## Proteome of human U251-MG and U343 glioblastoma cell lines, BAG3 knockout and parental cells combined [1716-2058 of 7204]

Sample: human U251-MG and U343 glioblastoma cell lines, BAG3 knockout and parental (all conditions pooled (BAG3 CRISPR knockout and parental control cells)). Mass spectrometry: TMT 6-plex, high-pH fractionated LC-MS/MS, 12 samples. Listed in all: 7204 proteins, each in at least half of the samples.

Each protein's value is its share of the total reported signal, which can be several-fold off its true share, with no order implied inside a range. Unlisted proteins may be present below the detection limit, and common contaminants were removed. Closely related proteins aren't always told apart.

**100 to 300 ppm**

| Gene name | Protein name |
| --- | --- |
| ABCB10 | ATP-binding cassette sub-family B member 10, mitochondrial |
| AFDN | Afadin |
| ALDH1B1 | Aldehyde dehydrogenase X, mitochondrial |
| ANKLE2 | Ankyrin repeat and LEM domain-containing protein 2 |
| APP | Amyloid-beta precursor protein |
| ARF4 | ADP-ribosylation factor 4 |
| ARF5 | ADP-ribosylation factor 5 |
| ARHGEF10 | Rho guanine nucleotide exchange factor 10 |
| ARIH1 | E3 ubiquitin-protein ligase ARIH1 |
| ARL3 | ADP-ribosylation factor-like protein 3 |
| ARL6IP5 | PRA1 family protein 3 |
| ARPC3 | Actin-related protein 2/3 complex subunit 3 |
| ARPC5L | Actin-related protein 2/3 complex subunit 5-like protein |
| ASAH1 | Acid ceramidase |
| BAIAP2 | BAR/IMD domain-containing adapter protein 2 |
| BAZ1A | Bromodomain adjacent to zinc finger domain protein 1A |
| BCAP29 | B-cell receptor-associated protein 29 |
| BCAS2 | Pre-mRNA-splicing factor SPF27 |
| BCAT2 | Branched-chain-amino-acid aminotransferase, mitochondrial |
| BCKDHA | 2-oxoisovalerate dehydrogenase subunit alpha, mitochondrial |
| BMS1 | Ribosome biogenesis protein BMS1 homolog |
| BOD1L1 | Biorientation of chromosomes in cell division protein 1-like 1 |
| BPNT2 | Golgi-resident adenosine 3',5'-bisphosphate 3'-phosphatase |
| BRD4 | Bromodomain-containing protein 4 |
| BROX | BRO1 domain-containing protein BROX |
| BSG | Basigin |
| BUD31 | Protein BUD31 homolog |
| CAP2 | Adenylyl cyclase-associated protein 2 |
| CARHSP1 | Calcium-regulated heat-stable protein 1 |
| CARS2 | Probable cysteine--tRNA ligase, mitochondrial |
| CBFB | Core-binding factor subunit beta |
| CCDC25 | Coiled-coil domain-containing protein 25 |
| CCDC86 | Coiled-coil domain-containing protein 86 |
| CCDC88A | Girdin |
| CCNB1 | G2/mitotic-specific cyclin-B1 |
| CCZ1/CCZ1B | Vacuolar fusion protein CCZ1 homolog |
| CD9 | CD9 antigen |
| CDC27 | Cell division cycle protein 27 homolog |
| CDC42BPB | Serine/threonine-protein kinase MRCK beta |
| CDK5 | Cyclin-dependent kinase 5 |
| CEMIP2 | Cell surface hyaluronidase CEMIP2 |
| CHD1 | Chromodomain-helicase-DNA-binding protein 1 |
| CHMP2B | Charged multivesicular body protein 2b |
| CHMP3 | Charged multivesicular body protein 3 |
| CLASP2 | CLIP-associating protein 2 |
| CLPTM1 | Putative lipid scramblase CLPTM1 |
| CLTB | Clathrin light chain B |
| CMTR1 | Cap-specific mRNA (nucleoside-2'-O-)-methyltransferase 1 |
| CNOT2 | CCR4-NOT transcription complex subunit 2 |
| COG2 | Conserved oligomeric Golgi complex subunit 2 |
| COG7 | Conserved oligomeric Golgi complex subunit 7 |
| COPS6 | COP9 signalosome complex subunit 6 |
| COPS7A | COP9 signalosome complex subunit 7a |
| COPZ1 | Coatomer subunit zeta-1 |
| CORO2B | Coronin-2B |
| CORO7 | Coronin-7 |
| COX5A | Cytochrome c oxidase subunit 5A, mitochondrial |
| COX6C | Cytochrome c oxidase subunit 6C |
| CPSF7 | Cleavage and polyadenylation specificity factor subunit 7 |
| CRMP1 | Dihydropyrimidinase-related protein 1 |
| CRNKL1 | Crooked neck-like protein 1 |
| CROCC | Rootletin |
| CRTAP | Cartilage-associated protein |
| CRYZL1 | Quinone oxidoreductase-like protein 1 |
| CSRP1 | Cysteine and glycine-rich protein 1 |
| CSRP2 | Cysteine and glycine-rich protein 2 |
| CTSA | Lysosomal protective protein |
| CTSB | Cathepsin B |
| CYC1 | Cytochrome c1, heme protein, mitochondrial |
| DAZAP1 | DAZ-associated protein 1 |
| DCAF1 | DDB1- and CUL4-associated factor 1 |
| DCK | Deoxycytidine kinase |
| DCTD | Deoxycytidylate deaminase |
| DCTN4 | Dynactin subunit 4 |
| DDX10 | Probable ATP-dependent RNA helicase DDX10 |
| DDX19A | ATP-dependent RNA helicase DDX19A |
| DDX20 | Probable ATP-dependent RNA helicase DDX20 |
| DDX39A | ATP-dependent RNA helicase DDX39A |
| DDX47 | Probable ATP-dependent RNA helicase DDX47 |
| DDX50 | ATP-dependent RNA helicase DDX50 |
| DDX54 | ATP-dependent RNA helicase DDX54 |
| DDX56 | Probable ATP-dependent RNA helicase DDX56 |
| DENR | Density-regulated protein |
| DERA | Deoxyribose-phosphate aldolase |
| DHTKD1 | 2-oxoadipate dehydrogenase complex component E1 |
| DHX37 | Probable ATP-dependent RNA helicase DHX37 |
| DNAJA3 | DnaJ homolog subfamily A member 3, mitochondrial |
| DNAJB11 | DnaJ homolog subfamily B member 11 |
| DNAJC10 | DnaJ homolog subfamily C member 10 |
| DNAJC9 | DnaJ homolog subfamily C member 9 |
| DNTTIP2 | Deoxynucleotidyltransferase terminal-interacting protein 2 |
| DOCK1 | Dedicator of cytokinesis protein 1 |
| DPYD | Dihydropyrimidine dehydrogenase [NADP(+)] |
| DTX3L | E3 ubiquitin-protein ligase DTX3L |
| ECI2 | Enoyl-CoA delta isomerase 2 |
| EDC3 | Enhancer of mRNA-decapping protein 3 |
| EED | Polycomb protein EED |
| EFHD2 | EF-hand domain-containing protein D2 |
| EHMT1 | Histone-lysine N-methyltransferase EHMT1 |
| EIF2AK4 | eIF-2-alpha kinase GCN2 |
| EIF3K | Eukaryotic translation initiation factor 3 subunit K |
| ELOA | Elongin-A |
| EPS15 | Epidermal growth factor receptor substrate 15 |
| ESF1 | ESF1 homolog |
| EXOC5 | Exocyst complex component 5 |
| EXOC6B | Exocyst complex component 6B |
| EXOSC7 | Exosome complex component RRP42 |
| FAM111B | Serine protease FAM111B |
| FAM114A2 | Protein FAM114A2 |
| FAM136A | Protein FAM136A |
| FANCD2 | Fanconi anemia group D2 protein |
| FAR1 | Fatty acyl-CoA reductase 1 |
| FARP1 | FERM, ARHGEF and pleckstrin domain-containing protein 1 |
| FASTKD5 | FAST kinase domain-containing protein 5, mitochondrial |
| FECH | Ferrochelatase, mitochondrial |
| FKBP15 | FK506-binding protein 15 |
| FYTTD1 | UAP56-interacting factor |
| GAA | Lysosomal alpha-glucosidase |
| GALE | UDP-glucose 4-epimerase |
| GALNT7 | N-acetylgalactosaminyltransferase 7 |
| GATAD2A | Transcriptional repressor p66-alpha |
| GBA1 | Lysosomal acid glucosylceramidase |
| GCC2 | GRIP and coiled-coil domain-containing protein 2 |
| GCDH | Glutaryl-CoA dehydrogenase, mitochondrial |
| GEMIN4 | Gem-associated protein 4 |
| GIT2 | ARF GTPase-activating protein GIT2 |
| GLB1 | Beta-galactosidase |
| GNL1 | Guanine nucleotide-binding protein-like 1 |
| GNPDA1 | Glucosamine-6-phosphate deaminase 1 |
| GNS | N-acetylglucosamine-6-sulfatase |
| GOLM2 | Protein GOLM2 |
| GOSR1 | Golgi SNAP receptor complex member 1 |
| GRB2 | Growth factor receptor-bound protein 2 |
| GRIPAP1 | GRIP1-associated protein 1 |
| GRWD1 | Glutamate-rich WD repeat-containing protein 1 |
| GSTK1 | Glutathione S-transferase kappa 1 |
| HACD3 | Very-long-chain (3R)-3-hydroxyacyl-CoA dehydratase 3 |
| HCCS | Holocytochrome c-type synthase |
| HDAC1 | Histone deacetylase 1 |
| HMBS | Porphobilinogen deaminase |
| HMMR | Hyaluronan mediated motility receptor |
| HSPA14 | Heat shock 70 kDa protein 14 |
| IGF2BP2 | Insulin-like growth factor 2 mRNA-binding protein 2 |
| ILVBL | 2-hydroxyacyl-CoA lyase 2 |
| INTS3 | Integrator complex subunit 3 |
| IQGAP3 | Ras GTPase-activating-like protein IQGAP3 |
| IRGQ | Immunity-related GTPase family Q protein |
| ITGA6 | Integrin alpha-6 |
| IVD | Isovaleryl-CoA dehydrogenase, mitochondrial |
| KCTD12 | BTB/POZ domain-containing protein KCTD12 |
| KHDRBS3 | KH domain-containing, RNA-binding, signal transduction-associated protein 3 |
| KIF20A | Kinesin-like protein KIF20A |
| KPNA6 | Importin subunit alpha-7 |
| KRR1 | KRR1 small subunit processome component homolog |
| LAMA5 | Laminin subunit alpha-5 |
| LANCL1 | Glutathione S-transferase LANCL1 |
| LARP7 | La-related protein 7 |
| LAS1L | Ribosomal biogenesis protein LAS1L |
| LLGL1 | Lethal(2) giant larvae protein homolog 1 |
| LONP2 | Lon protease homolog 2, peroxisomal |
| LPCAT1 | Lysophosphatidylcholine acyltransferase 1 |
| LPP | Lipoma-preferred partner |
| LSG1 | Large subunit GTPase 1 homolog |
| LSM14A | Protein LSM14 homolog A |
| LUC7L2 | Putative RNA-binding protein Luc7-like 2 |
| LYPLA2 | Acyl-protein thioesterase 2 |
| MAIP1 | m-AAA protease-interacting protein 1, mitochondrial |
| MAP1A | Microtubule-associated protein 1A |
| MAP3K20 | Mitogen-activated protein kinase kinase kinase 20 |
| MAPRE3 | Microtubule-associated protein RP/EB family member 3 |
| MESD | LRP chaperone MESD |
| MICOS13 | MICOS complex subunit MIC13 |
| MKRN2 | E3 ubiquitin-protein ligase makorin-2 |
| MPHOSPH10 | U3 small nucleolar ribonucleoprotein protein MPP10 |
| MRPL1 | Large ribosomal subunit protein uL1m |
| MRPL11 | Large ribosomal subunit protein uL11m |
| MRPL12 | Large ribosomal subunit protein bL12m |
| MRPL37 | Large ribosomal subunit protein mL37 |
| MRPS2 | Small ribosomal subunit protein uS2m |
| MRPS25 | Small ribosomal subunit protein mS25 |
| MRPS7 | Small ribosomal subunit protein uS7m |
| MRRF | Ribosome-recycling factor, mitochondrial |
| MTR | Methionine synthase |
| MYCBP | c-Myc-binding protein |
| MYCBP2 | E3 ubiquitin-protein ligase MYCBP2 |
| MYG1 | MYG1 exonuclease |
| MYL6B | Myosin light chain 6B |
| MYO1E | Unconventional myosin-Ie |
| MYO9B | Unconventional myosin-IXb |
| NAA10 | N-alpha-acetyltransferase 10 |
| NCBP1 | Nuclear cap-binding protein subunit 1 |
| NCK1 | SH2/SH3 adapter protein NCK1 |
| NCLN | BOS complex subunit NCLN |
| NDUFA4 | Cytochrome c oxidase subunit NDUFA4 |
| NDUFS3 | NADH dehydrogenase [ubiquinone] iron-sulfur protein 3, mitochondrial |
| NEK9 | Serine/threonine-protein kinase Nek9 |
| NEMF | Ribosome quality control complex subunit NEMF |
| NFIC | Nuclear factor 1 C-type |
| NFKB1 | Nuclear factor NF-kappa-B p105 subunit |
| NHLRC2 | NHL repeat-containing protein 2 |
| NIPSNAP1 | Protein NipSnap homolog 1 |
| NMD3 | 60S ribosomal export protein NMD3 |
| NOB1 | RNA-binding protein NOB1 |
| NOL6 | Nucleolar protein 6 |
| NOP16 | Nucleolar protein 16 |
| NOSIP | Nitric oxide synthase-interacting protein |
| NQO2 | Ribosyldihydronicotinamide dehydrogenase [quinone] |
| NSRP1 | Nuclear speckle splicing regulatory protein 1 |
| NT5C2 | Cytosolic purine 5'-nucleotidase |
| NT5C3A | Cytosolic 5'-nucleotidase 3A |
| NT5DC1 | 5'-nucleotidase domain-containing protein 1 |
| NUDT5 | ADP-sugar pyrophosphatase |
| NUP50 | Nuclear pore complex protein Nup50 |
| OBSL1 | Obscurin-like protein 1 |
| OGFOD1 | Prolyl 3-hydroxylase OGFOD1 |
| OSBPL3 | Oxysterol-binding protein-related protein 3 |
| OSBPL6 | Oxysterol-binding protein-related protein 6 |
| PAPOLA | Poly(A) polymerase alpha |
| PCBP2 | Poly(rC)-binding protein 2 |
| PCCA | Propionyl-CoA carboxylase alpha chain, mitochondrial |
| PCYT1A | Choline-phosphate cytidylyltransferase A |
| PDHX | Pyruvate dehydrogenase protein X component, mitochondrial |
| PELP1 | Proline-, glutamic acid- and leucine-rich protein 1 |
| PFDN1 | Prefoldin subunit 1 |
| PFN2 | Profilin-2 |
| PGRMC1 | Membrane-associated progesterone receptor component 1 |
| PHF5A | PHD finger-like domain-containing protein 5A |
| PHLDB1 | Pleckstrin homology-like domain family B member 1 |
| PIK3R2 | Phosphatidylinositol 3-kinase regulatory subunit beta |
| PITPNB | Phosphatidylinositol transfer protein beta isoform |
| PKN1 | Serine/threonine-protein kinase N1 |
| PLRG1 | Pleiotropic regulator 1 |
| PML | Protein PML |
| POFUT1 | GDP-fucose protein O-fucosyltransferase 1 |
| POLR1E | DNA-directed RNA polymerase I subunit RPA49 |
| PON2 | Serum paraoxonase/arylesterase 2 |
| PPP1R10 | Serine/threonine-protein phosphatase 1 regulatory subunit 10 |
| PPP4R1 | Serine/threonine-protein phosphatase 4 regulatory subunit 1 |
| PRKRA | Interferon-inducible double-stranded RNA-dependent protein kinase activator A |
| PRPSAP2 | Phosphoribosyl pyrophosphate synthase-associated protein 2 |
| PRRC1 | Protein PRRC1 |
| PSMD4 | 26S proteasome non-ATPase regulatory subunit 4 |
| PSME3IP1 | PSME3-interacting protein |
| PSPC1 | Paraspeckle component 1 |
| PSPH | Phosphoserine phosphatase |
| PTPN2 | Tyrosine-protein phosphatase non-receptor type 2 |
| PTPN23 | Tyrosine-protein phosphatase non-receptor type 23 |
| PUM1 | Pumilio homolog 1 |
| PWP2 | Periodic tryptophan protein 2 homolog |
| RAB34 | Ras-related protein Rab-34 |
| RABL6 | Rab-like protein 6 |
| RANBP6 | Ran-binding protein 6 |
| RASA1 | Ras GTPase-activating protein 1 |
| RBM17 | Splicing factor 45 |
| RBM6 | RNA-binding protein 6 |
| REXO4 | RNA exonuclease 4 |
| RHOT2 | Mitochondrial Rho GTPase 2 |
| RMDN1 | Regulator of microtubule dynamics protein 1 |
| RNF40 | E3 ubiquitin-protein ligase BRE1B |
| RPF2 | Ribosome production factor 2 homolog |
| RPL31 | Large ribosomal subunit protein eL31 |
| RPLP1 | Large ribosomal subunit protein P1 |
| RPRD2 | Regulation of nuclear pre-mRNA domain-containing protein 2 |
| RRM2B | Ribonucleoside-diphosphate reductase subunit M2 B |
| RRP1B | Ribosomal RNA processing protein 1 homolog B |
| RRS1 | Ribosome biogenesis regulatory protein homolog |
| RTCA | RNA 3'-terminal phosphate cyclase |
| SACS | Sacsin |
| SAMM50 | Sorting and assembly machinery component 50 homolog |
| SARS2 | Serine--tRNA ligase, mitochondrial |
| SCAMP3 | Secretory carrier-associated membrane protein 3 |
| SDAD1 | Protein SDA1 homolog |
| SEC24A | Protein transport protein Sec24A |
| SH3BGRL | Adapter SH3BGRL |
| SH3GL1 | Endophilin-A2 |
| SH3GLB1 | Endophilin-B1 |
| SH3GLB2 | Endophilin-B2 |
| SHMT1 | Serine hydroxymethyltransferase, cytosolic |
| SKIC8 | Superkiller complex protein 8 |
| SLC25A1 | Tricarboxylate transport protein, mitochondrial |
| SLC25A12 | Electrogenic aspartate/glutamate antiporter SLC25A12, mitochondrial |
| SLC4A1AP | Kanadaptin |
| SMARCA1 | SWI/SNF-related matrix-associated actin-dependent regulator of chromatin subfamily A member 1 |
| SNTB2 | Beta-2-syntrophin |
| SNX1 | Sorting nexin-1 |
| SNX3 | Sorting nexin-3 |
| SORBS3 | Vinexin |
| SP1 | Transcription factor Sp1 |
| SPECC1L | Cytospin-A |
| SRP9 | Signal recognition particle 9 kDa protein |
| SRSF11 | Serine/arginine-rich splicing factor 11 |
| SRSF4 | Serine/arginine-rich splicing factor 4 |
| SRSF7 | Serine/arginine-rich splicing factor 7 |
| STK3 | Serine/threonine-protein kinase 3 |
| STXBP1 | Syntaxin-binding protein 1 |
| SUCLG1 | Succinate--CoA ligase [ADP/GDP-forming] subunit alpha, mitochondrial |
| SUMF2 | Inactive C-alpha-formylglycine-generating enzyme 2 |
| SUN2 | SUN domain-containing protein 2 |
| SYNE1 | Nesprin-1 |
| TAB1 | TGF-beta-activated kinase 1 and MAP3K7-binding protein 1 |
| TARDBP | TAR DNA-binding protein 43 |
| TBC1D5 | TBC1 domain family member 5 |
| TBCD | Tubulin-specific chaperone D |
| TBK1 | Serine/threonine-protein kinase TBK1 |
| TECR | Very-long-chain enoyl-CoA reductase |
| TELO2 | Telomere length regulation protein TEL2 homolog |
| TFIP11 | Tuftelin-interacting protein 11 |
| THUMPD3 | tRNA (guanine(6)-N(2))-methyltransferase THUMP3 |
| TM9SF3 | Transmembrane 9 superfamily member 3 |
| TMED9 | Transmembrane emp24 domain-containing protein 9 |
| TMEM165 | Putative divalent cation/proton antiporter TMEM165 |
| TMEM214 | Transmembrane protein 214 |
| TMF1 | TATA element modulatory factor |
| TMPO | Lamina-associated polypeptide 2, isoform alpha |
| TPD52 | Tumor protein D52 |
| TRIM32 | E3 ubiquitin-protein ligase TRIM32 |
| TRIP6 | Thyroid receptor-interacting protein 6 |
| TRIR | Telomerase RNA component interacting RNase |
| TRNT1 | CCA tRNA nucleotidyltransferase 1, mitochondrial |
| TUBB2A/TUBB2B | Tubulin beta-2A chain |
| TUBB3 | Tubulin beta-3 chain |
| TUBGCP2 | Gamma-tubulin complex component 2 |
| TUBGCP3 | Gamma-tubulin complex component 3 |
| TXNL1 | Thioredoxin-like protein 1 |
| TYMS | Thymidylate synthase |
| U2AF1 | Splicing factor U2AF 35 kDa subunit |
| UBA3 | NEDD8-activating enzyme E1 catalytic subunit |
| UBE2Z | Ubiquitin-conjugating enzyme E2 Z |
| UBL5 | Ubiquitin-like protein 5 |
| UBXN7 | UBX domain-containing protein 7 |
| UCHL5 | Ubiquitin carboxyl-terminal hydrolase isozyme L5 |
| UHRF1 | E3 ubiquitin-protein ligase UHRF1 |
| UROD | Uroporphyrinogen decarboxylase |
| VCPIP1 | Deubiquitinating protein VCPIP1 |
| VPS29 | Vacuolar protein sorting-associated protein 29 |
| VPS53 | Vacuolar protein sorting-associated protein 53 homolog |
| WASF2 | Actin-binding protein WASF2 |
| YARS2 | Tyrosine--tRNA ligase, mitochondrial |
| YKT6 | Synaptobrevin homolog YKT6 |
| YTHDF2 | YTH domain-containing family protein 2 |
| ZC3H4 | Zinc finger CCCH domain-containing protein 4 |
| ZC3H7A | Zinc finger CCCH domain-containing protein 7A |
| ZYX | Zyxin |